## IscS, Cysteine desulfurase IscS, Plasmodium falciparum

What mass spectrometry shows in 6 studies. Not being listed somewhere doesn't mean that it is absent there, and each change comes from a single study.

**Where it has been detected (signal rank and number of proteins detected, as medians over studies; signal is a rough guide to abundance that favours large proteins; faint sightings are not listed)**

- cultured cells | no. 1200 of 3800 (2 studies, 810 to 1700)
- gametocytes | no. 1200 of 3300 (2 studies, 830 to 1500)
- asexual blood stage (Plasmodium falciparum with Homo sapiens) | no. 1600 of 5900 (1 study)
- ookinetes | no. 910 of 1400 (1 study)
- stage V gametocytes | no. 1200 of 2300 (1 study)